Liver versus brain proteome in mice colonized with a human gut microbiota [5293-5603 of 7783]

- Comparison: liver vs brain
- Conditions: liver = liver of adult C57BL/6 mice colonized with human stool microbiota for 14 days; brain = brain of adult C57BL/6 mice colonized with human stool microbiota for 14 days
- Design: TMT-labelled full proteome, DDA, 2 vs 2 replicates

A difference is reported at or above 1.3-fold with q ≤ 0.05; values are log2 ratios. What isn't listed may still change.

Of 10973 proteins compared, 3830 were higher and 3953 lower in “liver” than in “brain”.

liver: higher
- Arf4 (ADP-ribosylation factor 4) [+0.7, 2/2 agree]
- Trim47 (E3 ubiquitin-protein ligase TRIM47) [+0.7, 2/2 agree]
- Ficd (Protein adenylyltransferase FICD) [+0.7, 2/2 agree]
- Plekhf1 (Pleckstrin homology domain-containing family F member 1) [+0.7, 2/2 agree]
- Tnfsf10 (Tumor necrosis factor ligand superfamily member 10) [+0.7, 2/2 agree]
- Qpctl (Glutaminyl-peptide cyclotransferase-like protein) [+0.7, 2/2 agree]
- Mrpl42 (Large ribosomal subunit protein mL42) [+0.7, 2/2 agree]
- Marveld2 (MARVEL domain-containing protein 2) [+0.7, 2/2 agree]
- Usp3 (Ubiquitin carboxyl-terminal hydrolase 3) [+0.7, 2/2 agree]
- Slc7a9 (b(0,+)-type amino acid transporter 1) [+0.7, 2/2 agree]
- Rrp36 (Ribosomal RNA processing protein 36 homolog) [+0.7, 2/2 agree]
- Plpbp (Pyridoxal phosphate homeostasis protein) [+0.7, 2/2 agree]
- Psma1 (Proteasome subunit alpha type-1) [+0.7, 2/2 agree]
- Sft2d3 (Vesicle transport protein SFT2C) [+0.7, 2/2 agree]
- Clk3 (Dual specificity protein kinase CLK3) [+0.7, 2/2 agree]
- Bop1 (Ribosome biogenesis protein BOP1) [+0.7, 2/2 agree]
- Cdk8 (Cyclin-dependent kinase 8) [+0.7, 2/2 agree]
- Mid1ip1 (Mid1-interacting protein 1) [+0.7, 2/2 agree]
- Surf6 (Surfeit locus protein 6) [+0.7, 2/2 agree]
- Suclg1 (Succinate--CoA ligase [ADP/GDP-forming] subunit alpha, mitochondrial) [+0.7, 2/2 agree]
- Ube2g1 (Ubiquitin-conjugating enzyme E2 G1) [+0.7, 2/2 agree]
- Met (Hepatocyte growth factor receptor) [+0.7, 2/2 agree]
- Sdha (Succinate dehydrogenase [ubiquinone] flavoprotein subunit, mitochondrial) [+0.7, 2/2 agree]
- Nhsl3 (NHS-like protein 3) [+0.7, 2/2 agree]
- Myg1 (MYG1 exonuclease) [+0.7, 2/2 agree]
- Marveld1 (MARVEL domain-containing protein 1) [+0.7, 2/2 agree]
- Mcat (Malonyl-CoA-acyl carrier protein transacylase, mitochondrial) [+0.7, 2/2 agree]
- Fgfr4 (Fibroblast growth factor receptor 4) [+0.7, 2/2 agree]
- Mmp19 (Matrix metalloproteinase-19) [+0.7, 2/2 agree]
- Lpp (Lipoma-preferred partner homolog) [+0.7, 2/2 agree]
- Med26 (Mediator of RNA polymerase II transcription subunit 26) [+0.7, 2/2 agree]
- Mpeg1 (Macrophage-expressed gene 1 protein) [+0.7, 2/2 agree]
- Col18a1 (Collagen alpha-1(XVIII) chain) [+0.7, 2/2 agree]
- Q9CRC3 (UPF0235 protein C15orf40 homolog) [+0.7, 2/2 agree]
- Sidt2 (SID1 transmembrane family member 2) [+0.7, 2/2 agree]
- Tmem260 (Protein O-mannosyl-transferase TMEM260) [+0.7, 2/2 agree]
- Tfeb (Transcription factor EB) [+0.7, 2/2 agree]
- Lin37 (Protein lin-37 homolog) [+0.7, 2/2 agree]
- Psmd6 (26S proteasome non-ATPase regulatory subunit 6) [+0.7, 2/2 agree]
- Ifit3 (Interferon-induced protein with tetratricopeptide repeats 3) [+0.7, 2/2 agree]
- Golgb1 (Golgi autoantigen, golgin subfamily b, macrogolgin 1) [+0.7, 2/2 agree]
- Asb3 (Ankyrin repeat and SOCS box protein 3) [+0.7, 2/2 agree]
- Asnsd1 (Asparagine synthetase domain-containing protein 1) [+0.7, 2/2 agree]
- Nr3c2 (Mineralocorticoid receptor) [+0.7, 2/2 agree]
- Hbs1l (HBS1-like protein) [+0.7, 2/2 agree]
- Sgsh (Heparan N-sulfatase) [+0.7, 2/2 agree]
- Pnck (Calcium/calmodulin-dependent protein kinase type 1B) [+0.7, 2/2 agree]
- Cldn8 (Claudin-8) [+0.7, 2/2 agree]
- Vrk1 (Serine/threonine-protein kinase VRK1) [+0.7, 2/2 agree]
- Nomo1 (BOS complex subunit NOMO1) [+0.7, 2/2 agree]
- Chek2 (Serine/threonine-protein kinase Chk2) [+0.7, 2/2 agree]
- Pgm2 (Phosphopentomutase) [+0.7, 2/2 agree]
- Glod5 (Glyoxalase domain-containing protein 5) [+0.7, 2/2 agree]
- Ubxn1 (UBX domain-containing protein 1) [+0.7, 2/2 agree]
- Gprc5c (G-protein coupled receptor family C group 5 member C) [+0.7, 2/2 agree]
- Smarcd2 (SWI/SNF-related matrix-associated actin-dependent regulator of chromatin subfamily D member 2) [+0.7, 2/2 agree]
- Rrs1 (Ribosome biogenesis regulatory protein homolog) [+0.7, 2/2 agree]
- Leng1 (Leukocyte receptor cluster member 1 homolog) [+0.7, 2/2 agree]
- Ssu72 (RNA polymerase II subunit A C-terminal domain phosphatase SSU72) [+0.7, 2/2 agree]
- Cxcl12 (Stromal cell-derived factor 1) [+0.7, 2/2 agree]
- Nob1 (RNA-binding protein NOB1) [+0.7, 2/2 agree]
- Yod1 (Ubiquitin thioesterase OTU1) [+0.7, 2/2 agree]
- Bnip1 (Vesicle transport protein SEC20) [+0.7, 2/2 agree]
- Sphk2 (Sphingosine kinase 2) [+0.7, 2/2 agree]
- Plekhf2 (Pleckstrin homology domain-containing family F member 2) [+0.7, 2/2 agree]
- Cep20 (Centrosomal protein 20) [+0.7, 2/2 agree]
- Cpne3 (Copine-3) [+0.7, 2/2 agree]
- Cst6 (Cystatin E/M) [+0.7, 2/2 agree]
- Eif2b4 (Translation initiation factor eIF2B subunit delta) [+0.7, 2/2 agree]
- Esrra (Steroid hormone receptor ERR1) [+0.7, 2/2 agree]
- Cd38 (ADP-ribosyl cyclase/cyclic ADP-ribose hydrolase 1) [+0.7, 2/2 agree]
- Farsb (Phenylalanine--tRNA ligase beta subunit) [+0.7, 2/2 agree]
- Hook2 (Protein Hook homolog 2) [+0.7, 2/2 agree]
- Psmb3 (Proteasome subunit beta type-3) [+0.7, 2/2 agree]
- Smim22 (Small integral membrane protein 22) [+0.7, 2/2 agree]
- Bcl7c (B-cell CLL/lymphoma 7 protein family member C) [+0.7, 2/2 agree]
- Vrk3 (Serine/threonine-protein kinase VRK3) [+0.7, 2/2 agree]
- Eva1b (Protein eva-1 homolog B) [+0.7, 2/2 agree]
- Gtpbp4 (GTP-binding protein 4) [+0.7, 2/2 agree]
- Slc46a1 (Proton-coupled folate transporter) [+0.7, 2/2 agree]
- Pecam1 (Platelet endothelial cell adhesion molecule) [+0.7, 2/2 agree]
- Mrpl11 (Large ribosomal subunit protein uL11m) [+0.7, 2/2 agree]
- Cwf19l1 (CWF19-like protein 1) [+0.7, 2/2 agree]
- Vav2 (Guanine nucleotide exchange factor VAV2) [+0.7, 2/2 agree]
- Whamm (WASP homolog-associated protein with actin, membranes and microtubules) [+0.7, 2/2 agree]
- Ripk2 (Receptor-interacting serine/threonine-protein kinase 2) [+0.7, 2/2 agree]
- Eif1 (Eukaryotic translation initiation factor 1) [+0.7, 2/2 agree]
- Eif2b5 (Translation initiation factor eIF2B subunit epsilon) [+0.7, 2/2 agree]
- Ufd1 (Ubiquitin recognition factor in ER-associated degradation protein 1) [+0.7, 2/2 agree]
- Dnaja3 (DnaJ homolog subfamily A member 3, mitochondrial) [+0.7, 2/2 agree]
- Tut1 (Speckle targeted PIP5K1A-regulated poly(A) polymerase) [+0.7, 2/2 agree]
- Exosc6 (Exosome complex component MTR3) [+0.7, 2/2 agree]
- Urb1 (Nucleolar pre-ribosomal-associated protein 1) [+0.7, 2/2 agree]
- Insr (Insulin receptor) [+0.7, 2/2 agree]
- Poglut2 (Protein O-glucosyltransferase 2) [+0.7, 2/2 agree]
- Cmc2 (COX assembly mitochondrial protein 2 homolog) [+0.7, 2/2 agree]
- Tspan4 (Tetraspanin-4) [+0.7, 2/2 agree]
- Cul4a (Cullin-4A) [+0.7, 2/2 agree]
- Adgrf1 (Adhesion G-protein coupled receptor F1) [+0.7, 2/2 agree]
- Gm14743 (Predicted gene 14743) [+0.7, 2/2 agree]
- Ice2 (Little elongation complex subunit 2) [+0.7, 2/2 agree]
- Rnaseh2b (Ribonuclease H2 subunit B) [+0.7, 2/2 agree]
- Atad3a (ATPase family AAA domain-containing protein 3A) [+0.7, 2/2 agree]
- Oaf (Out at first protein homolog) [+0.7, 2/2 agree]
- Wdr74 (WD repeat-containing protein 74) [+0.7, 2/2 agree]
- Mipep (Mitochondrial intermediate peptidase) [+0.7, 2/2 agree]
- Ndufaf8 (NADH dehydrogenase [ubiquinone] 1 alpha subcomplex assembly factor 8) [+0.7, 2/2 agree]
- Pamr1 (Inactive serine protease PAMR1) [+0.7, 2/2 agree]
- Fxyd2 (Sodium/potassium-transporting ATPase subunit gamma) [+0.7, 2/2 agree]
- Fcn1 (Ficolin-1) [+0.7, 2/2 agree]
- Psma5 (Proteasome subunit alpha type-5) [+0.7, 2/2 agree]
- Ell2 (RNA polymerase II elongation factor ELL2) [+0.7, 2/2 agree]
- Fblim1 (Filamin-binding LIM protein 1) [+0.7, 2/2 agree]
- Ftsj3 (pre-rRNA 2'-O-ribose RNA methyltransferase FTSJ3) [+0.7, 2/2 agree]
- Pus7 (Pseudouridylate synthase 7 homolog) [+0.7, 2/2 agree]
- Srbd1 (S1 RNA-binding domain-containing protein 1) [+0.7, 2/2 agree]
- Gm2a (Ganglioside GM2 activator) [+0.7, 2/2 agree]
- Man2b2 (Epididymis-specific alpha-mannosidase) [+0.7, 2/2 agree]
- Csk (Tyrosine-protein kinase CSK) [+0.7, 2/2 agree]
- Cdk1 (Cyclin-dependent kinase 1) [+0.7, 2/2 agree]
- Spryd4 (SPRY domain-containing protein 4) [+0.7, 2/2 agree]
- Larp1 (La-related protein 1) [+0.7, 2/2 agree]
- Ghdc (GH3 domain-containing protein) [+0.7, 2/2 agree]
- Polrmt (DNA-directed RNA polymerase, mitochondrial) [+0.7, 2/2 agree]
- Acox3 (Peroxisomal acyl-coenzyme A oxidase 3) [+0.7, 2/2 agree]
- Rmnd1 (Required for meiotic nuclear division protein 1 homolog) [+0.7, 2/2 agree]
- Rdh5 (Retinol dehydrogenase 5) [+0.7, 2/2 agree]
- Try5 (Trypsin-5) [+0.7, 2/2 agree]
- Trim27 (Zinc finger protein RFP) [+0.7, 2/2 agree]
- Ephb4 (Ephrin type-B receptor 4) [+0.7, 2/2 agree]
- Krr1 (KRR1 small subunit processome component homolog) [+0.7, 2/2 agree]
- Ppm1b (Protein phosphatase 1B) [+0.7, 2/2 agree]
- Cngb1 (Cyclic nucleotide-gated channel beta-1) [+0.7, 2/2 agree]
- Ltv1 (Protein LTV1 homolog) [+0.7, 2/2 agree]
- Psmd1 (26S proteasome non-ATPase regulatory subunit 1) [+0.7, 2/2 agree]
- Dctpp1 (dCTP pyrophosphatase 1) [+0.7, 2/2 agree]
- Ybx3 (Y-box-binding protein 3) [+0.7, 2/2 agree]
- Mfap5 (Microfibrillar-associated protein 5) [+0.7, 2/2 agree]
- Tvp23b (Golgi apparatus membrane protein TVP23 homolog B) [+0.7, 2/2 agree]
- Arhgap18 (Rho GTPase-activating protein 18) [+0.7, 2/2 agree]
- Slc23a1 (Solute carrier family 23 member 1) [+0.7, 2/2 agree]
- Trip11 (Thyroid hormone receptor interactor 11) [+0.7, 2/2 agree]
- Mrpl54 (Large ribosomal subunit protein mL54) [+0.7, 2/2 agree]
- Bzw1 (eIF5-mimic protein 2) [+0.7, 2/2 agree]
- Prkx (cAMP-dependent protein kinase catalytic subunit PRKX) [+0.7, 2/2 agree]
- Gpcpd1 (Glycerophosphocholine phosphodiesterase GPCPD1) [+0.7, 2/2 agree]
- Sesn2 (Sestrin-2) [+0.7, 2/2 agree]
- Bmp2k (BMP-2-inducible protein kinase) [+0.7, 2/2 agree]
- FAM120A (Constitutive coactivator of PPAR-gamma-like protein 1) [+0.7, 2/2 agree]
- Dph5 (Diphthine methyl ester synthase) [+0.7, 2/2 agree]
- Ticam1 (TIR domain-containing adapter molecule 1) [+0.7, 2/2 agree]
- Snu13 (NHP2-like protein 1) [+0.7, 2/2 agree]
- N4bp2l1 (NEDD4-binding protein 2-like 1) [+0.7, 2/2 agree]
- Gfpt1 (Glutamine--fructose-6-phosphate aminotransferase [isomerizing] 1) [+0.7, 2/2 agree]
- Gadd45gip1 (Large ribosomal subunit protein mL64) [+0.7, 2/2 agree]

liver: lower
- Impdh1 (Inosine-5'-monophosphate dehydrogenase 1) [-0.9, 2/2 agree]
- Slc5a6 (Sodium-dependent multivitamin transporter) [-0.9, 2/2 agree]
- Pfdn1 (Prefoldin subunit 1) [-0.9, 2/2 agree]
- Pfdn5 (Prefoldin subunit 5) [-0.9, 2/2 agree]
- Arl2bp (ADP-ribosylation factor-like protein 2-binding protein) [-0.9, 2/2 agree]
- Lrsam1 (E3 ubiquitin-protein ligase LRSAM1) [-0.9, 2/2 agree]
- Fus (RNA-binding protein FUS) [-0.9, 2/2 agree]
- Rab22a (Ras-related protein Rab-22A) [-0.9, 2/2 agree]
- Pomk (Protein O-mannose kinase) [-0.9, 2/2 agree]
- Paqr8 (Membrane progestin receptor beta) [-0.9, 2/2 agree]
- Mfge8 (Lactadherin) [-0.9, 2/2 agree]
- Man1b1 (Endoplasmic reticulum mannosyl-oligosaccharide 1,2-alpha-mannosidase) [-0.9, 2/2 agree]
- Mex3d (RNA-binding protein MEX3D) [-0.9, 2/2 agree]
- Ccdc127 (Coiled-coil domain-containing protein 127) [-0.9, 2/2 agree]
- Wdr19 (WD repeat-containing protein 19) [-0.9, 2/2 agree]
- Paat (ATPase PAAT) [-0.9, 2/2 agree]
- Pcdhb17 (Protocadherin beta 17) [-0.9, 2/2 agree]
- Hdac2 (Histone deacetylase 2) [-0.9, 2/2 agree]
- Borcs5 (BLOC-1-related complex subunit 5) [-0.9, 2/2 agree]
- Vps45 (Vacuolar protein sorting-associated protein 45) [-0.9, 2/2 agree]
- Ripor1 (Rho family-interacting cell polarization regulator 1) [-0.9, 2/2 agree]
- Cbx3 (Chromobox protein homolog 3) [-0.9, 2/2 agree]
- Apoo (MICOS complex subunit Mic26) [-0.9, 2/2 agree]
- Sox13 (Transcription factor SOX-13) [-0.9, 2/2 agree]
- Mertk (Tyrosine-protein kinase Mer) [-0.9, 2/2 agree]
- Cntnap5a (Contactin-associated protein like 5-1) [-0.9, 2/2 agree]
- Rab3gap1 (Rab3 GTPase-activating protein catalytic subunit) [-0.9, 2/2 agree]
- Dync2h1 (Cytoplasmic dynein 2 heavy chain 1) [-0.9, 2/2 agree]
- Mast1 (Microtubule-associated serine/threonine-protein kinase 1) [-0.9, 2/2 agree]
- Dync2li1 (Cytoplasmic dynein 2 light intermediate chain 1) [-0.9, 2/2 agree]
- Rtn2 (Reticulon-2) [-0.9, 2/2 agree]
- Txndc16 (Thioredoxin domain-containing protein 16) [-0.9, 2/2 agree]
- Ampd2 (AMP deaminase 2) [-0.9, 2/2 agree]
- Klc3 (Kinesin light chain 3) [-0.9, 2/2 agree]
- Bcl11b (B-cell lymphoma/leukemia 11B) [-0.9, 2/2 agree]
- Csnk2a1 (Casein kinase II subunit alpha) [-0.9, 2/2 agree]
- Dusp3 (Dual specificity protein phosphatase 3) [-0.9, 2/2 agree]
- Spry2 (Protein sprouty homolog 2) [-0.9, 2/2 agree]
- Topbp1 (DNA topoisomerase 2-binding protein 1) [-0.9, 2/2 agree]
- Snx4 (Sorting nexin-4) [-0.9, 2/2 agree]
- Tmem231 (Transmembrane protein 231) [-0.9, 2/2 agree]
- Acot9 (Acyl-coenzyme A thioesterase 9, mitochondrial) [-0.9, 2/2 agree]
- Smap (Small acidic protein) [-0.9, 2/2 agree]
- Tmem68 (DGAT1/2-independent enzyme synthesizing storage lipids) [-0.9, 2/2 agree]
- Ap1ar (AP1AR) [-0.9, 2/2 agree]
- Arpc3 (Actin-related protein 2/3 complex subunit 3) [-0.9, 2/2 agree]
- Prkag2 (5'-AMP-activated protein kinase subunit gamma-2) [-0.9, 2/2 agree]
- Trim13 (E3 ubiquitin-protein ligase TRIM13) [-0.9, 2/2 agree]
- Agpat5 (1-acyl-sn-glycerol-3-phosphate acyltransferase epsilon) [-0.9, 2/2 agree]
- Fut8 (Alpha-(1,6)-fucosyltransferase) [-0.9, 2/2 agree]
- Ttc5 (Tetratricopeptide repeat protein 5) [-0.9, 2/2 agree]
- Ssbp2 (Single-stranded DNA-binding protein 2) [-0.9, 2/2 agree]
- Slc7a13 (Solute carrier family 7 member 13) [-0.9, 2/2 agree]
- Ube2v1 (Ubiquitin-conjugating enzyme E2 variant 1) [-0.9, 2/2 agree]
- Exoc7 (Exocyst complex component 7) [-0.9, 2/2 agree]
- Strip1 (Striatin-interacting protein 1) [-0.9, 2/2 agree]
- Trappc13 (Trafficking protein particle complex subunit 13) [-0.9, 2/2 agree]
- Aplp2 (Amyloid beta precursor like protein 2) [-0.9, 2/2 agree]
- Vipas39 (Spermatogenesis-defective protein 39 homolog) [-0.9, 2/2 agree]
- Smarcal1 (SWI/SNF-related matrix-associated actin-dependent regulator of chromatin subfamily A-like protein 1) [-0.9, 2/2 agree]
- Lnpep (Leucyl-cystinyl aminopeptidase) [-0.9, 2/2 agree]
- Tspoap1 (Peripheral-type benzodiazepine receptor-associated protein 1) [-0.9, 2/2 agree]
- Csnk1g3 (Casein kinase I isoform gamma-3) [-0.9, 2/2 agree]
- Kcnn2 (Small conductance calcium-activated potassium channel protein 2) [-0.9, 2/2 agree]
- Q8VCE4 (Uncharacterized protein C9orf40 homolog) [-0.9, 2/2 agree]
- Gas6 (Growth arrest-specific protein 6) [-0.9, 2/2 agree]
- Tmem245 (Transmembrane protein 245) [-0.9, 2/2 agree]
- Cibar1 (CBY1-interacting BAR domain-containing protein 1) [-0.9, 2/2 agree]
- Ccdc69 (Coiled-coil domain-containing protein 69) [-0.8, 2/2 agree]
- Atrnl1 (Attractin-like protein 1) [-0.8, 2/2 agree]
- Mdh2 (Malate dehydrogenase, mitochondrial) [-0.8, 2/2 agree]
- Znf276 (Zinc finger protein 276) [-0.8, 2/2 agree]
- Macir (Macrophage immunometabolism regulator) [-0.8, 2/2 agree]
- Adss1 (Adenylosuccinate synthetase isozyme 1) [-0.8, 2/2 agree]
- Timm29 (Mitochondrial import inner membrane translocase subunit Tim29) [-0.8, 2/2 agree]
- Cand1 (Cullin-associated NEDD8-dissociated protein 1) [-0.8, 2/2 agree]
- Arpc4 (Actin-related protein 2/3 complex subunit 4) [-0.8, 2/2 agree]
- Glipr2 (Golgi-associated plant pathogenesis-related protein 1) [-0.8, 2/2 agree]
- Morc2a (ATPase MORC2A) [-0.8, 2/2 agree]
- Cpne2 (Copine-2) [-0.8, 2/2 agree]
- Lama2 (Laminin subunit alpha-2) [-0.8, 2/2 agree]
- Tpgs1 (Tubulin polyglutamylase complex subunit 1) [-0.8, 2/2 agree]
- Arhgap5 (Rho GTPase-activating protein 5) [-0.8, 2/2 agree]
- Mcam (Cell surface glycoprotein MUC18) [-0.8, 2/2 agree]
- Cyp2b19 (Cytochrome P450 2B19) [-0.8, 2/2 agree]
- Ccny (Cyclin-Y) [-0.8, 2/2 agree]
- Tmem201 (Transmembrane protein 201) [-0.8, 2/2 agree]
- Garem2 (GRB2-associated and regulator of MAPK protein 2) [-0.8, 2/2 agree]
- Elmod1 (ELMO domain-containing protein 1) [-0.8, 2/2 agree]
- Phf14 (PHD finger protein 14) [-0.8, 2/2 agree]
- Arhgef11 (Rho guanine nucleotide exchange factor (GEF) 11) [-0.8, 2/2 agree]
- Rprd1a (Regulation of nuclear pre-mRNA domain-containing protein 1A) [-0.8, 2/2 agree]
- Pip5k1a (Phosphatidylinositol 4-phosphate 5-kinase type-1 alpha) [-0.8, 2/2 agree]
- Uba2 (SUMO-activating enzyme subunit 2) [-0.8, 2/2 agree]
- Nhsl2 (NHS-like protein 2) [-0.8, 2/2 agree]
- Wdfy1 (WD repeat and FYVE domain-containing protein 1) [-0.8, 2/2 agree]
- Tmem87a (Transmembrane protein 87A) [-0.8, 2/2 agree]
- Podxl (Podocalyxin) [-0.8, 2/2 agree]
- Lamc1 (Laminin subunit gamma-1) [-0.8, 2/2 agree]
- Pknox1 (Homeobox protein PKNOX1) [-0.8, 2/2 agree]
- Tsc22d4 (TSC22 domain family protein 4) [-0.8, 2/2 agree]
- Uqcc2 (Ubiquinol-cytochrome c reductase complex assembly factor 2) [-0.8, 2/2 agree]
- Lyrm7 (Complex III assembly factor LYRM7) [-0.8, 2/2 agree]
- Heg1 (Protein HEG homolog 1) [-0.8, 2/2 agree]
- Tmem198 (Transmembrane protein 198) [-0.8, 2/2 agree]
- Tac3 (Tachykinin-3) [-0.8, 2/2 agree]
- Shh (Sonic hedgehog protein) [-0.8, 2/2 agree]
- Usp5 (Ubiquitin carboxyl-terminal hydrolase 5) [-0.8, 2/2 agree]
- Ppp1r12a (Protein phosphatase 1 regulatory subunit 12A) [-0.8, 2/2 agree]
- Etv3 (ETS translocation variant 3) [-0.8, 2/2 agree]
- Prr3 (Proline-rich protein 3) [-0.8, 2/2 agree]
- Pcdha12 (Protocadherin alpha 12) [-0.8, 2/2 agree]
- Acbd6 (Acyl-CoA-binding domain-containing protein 6) [-0.8, 2/2 agree]
- Mybpc1 (Myosin-binding protein C, slow-type) [-0.8, 2/2 agree]
- Exoc2 (Exocyst complex component 2) [-0.8, 2/2 agree]
- Chd3 (DNA helicase) [-0.8, 2/2 agree]
- Gna12 (Guanine nucleotide-binding protein subunit alpha-12) [-0.8, 2/2 agree]
- Ppp1cb (Serine/threonine-protein phosphatase PP1-beta catalytic subunit) [-0.8, 2/2 agree]
- Slk (STE20-like serine/threonine-protein kinase) [-0.8, 2/2 agree]
- Disp2 (Protein dispatched homolog 2) [-0.8, 2/2 agree]
- Ptp4a2 (Protein tyrosine phosphatase type IVA 2) [-0.8, 2/2 agree]
- Arpin (Arpin) [-0.8, 2/2 agree]
- Kcnj13 (Inward rectifier potassium channel 13) [-0.8, 2/2 agree]
- Slc41a3 (Solute carrier family 41 member 3) [-0.8, 2/2 agree]
- Kcnj12 (ATP-sensitive inward rectifier potassium channel 12) [-0.8, 2/2 agree]
- Fhip1b (FHF complex subunit HOOK-interacting protein 1B) [-0.8, 2/2 agree]
- Trappc2l (Trafficking protein particle complex subunit 2-like protein) [-0.8, 2/2 agree]
- Slc2a5 (Solute carrier family 2, facilitated glucose transporter member 5) [-0.8, 2/2 agree]
- Azi2 (5-azacytidine-induced protein 2) [-0.8, 2/2 agree]
- Fgf1 (Fibroblast growth factor 1) [-0.8, 2/2 agree]
- Arhgdia (Rho GDP-dissociation inhibitor 1) [-0.8, 2/2 agree]
- Smg5 (Nonsense-mediated mRNA decay factor SMG5) [-0.8, 2/2 agree]
- Lyrm1 (LYR motif-containing protein 1) [-0.8, 2/2 agree]
- Tanc1 (Protein TANC1) [-0.8, 2/2 agree]
- Mxra7 (Matrix-remodeling-associated protein 7) [-0.8, 2/2 agree]
- Ag2 (Uncharacterized protein C11orf96 homolog) [-0.8, 2/2 agree]
- Gas2l1 (GAS2-like protein 1) [-0.8, 2/2 agree]
- Amigo2 (Amphoterin-induced protein 2) [-0.8, 2/2 agree]
- Ptk2 (Focal adhesion kinase 1) [-0.8, 2/2 agree]
- Ppp1r21 (Protein phosphatase 1 regulatory subunit 21) [-0.8, 2/2 agree]
- Pdcd10 (Programmed cell death protein 10) [-0.8, 2/2 agree]
- Sowaha (Ankyrin repeat domain-containing protein SOWAHA) [-0.8, 2/2 agree]
- Brms1l (Breast cancer metastasis-suppressor 1-like protein) [-0.8, 2/2 agree]
- Mfsd2a (Sodium-dependent lysophosphatidylcholine symporter 1) [-0.8, 2/2 agree]
- Tef (Thyrotroph embryonic factor) [-0.8, 2/2 agree]
- Rbpj (Recombining binding protein suppressor of hairless) [-0.8, 2/2 agree]
- Fam118a (Protein FAM118A) [-0.8, 2/2 agree]
- Lrch1 (Leucine-rich repeat and calponin homology domain-containing protein 1) [-0.8, 2/2 agree]
- Kcnh7 (Voltage-gated inwardly rectifying potassium channel KCNH7) [-0.8, 2/2 agree]
- Uprt (Uracil phosphoribosyltransferase homolog) [-0.8, 2/2 agree]
- Nisch (Nischarin) [-0.8, 2/2 agree]
- Fbxo25 (F-box only protein 25) [-0.8, 2/2 agree]
- Pik3c2b (Phosphatidylinositol-4-phosphate 3-kinase catalytic subunit type 2 beta) [-0.8, 2/2 agree]
- Elmod3 (ELMO domain-containing protein 3) [-0.8, 2/2 agree]
- Ccn2 (CCN family member 2) [-0.8, 2/2 agree]
- Rbmx (RNA-binding motif protein, X chromosome) [-0.8, 2/2 agree]